== FAM120B (Constitutive coactivator of peroxisome proliferator-activated receptor gamma), Bos taurus ==

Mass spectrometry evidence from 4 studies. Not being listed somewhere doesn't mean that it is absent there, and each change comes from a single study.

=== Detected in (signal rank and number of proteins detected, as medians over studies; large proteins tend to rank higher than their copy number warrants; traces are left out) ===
- kidney | #2500 of 5200 (1 study)
- arcuate nucleus | #2400 of 4300 (1 study)
- submandibular gland | #2100 of 3100 (1 study)
- anterior pituitary | #2300 of 3800 (1 study)